Putative lipoprotein (PA14_43290), Pseudomonas aeruginosa

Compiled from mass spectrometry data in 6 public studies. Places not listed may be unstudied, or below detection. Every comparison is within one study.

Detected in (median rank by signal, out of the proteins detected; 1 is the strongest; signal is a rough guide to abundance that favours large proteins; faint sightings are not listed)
cultured cells: no. 1000 of 2600 (5 studies, 360 to 1400)

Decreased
nutrient-replete growth vs 48 h nitrogen starvation — Pseudomonas aeruginosa UCBPP-PA14 cells in MOPS minimal medium — 12× (n=4)
3 h vs 1 h of growth — Pseudomonas aeruginosa PA14 liquid cultures — 3.9× (n=4)
6 h vs 1 h of growth — Pseudomonas aeruginosa PA14 liquid cultures — 1.7× (n=4)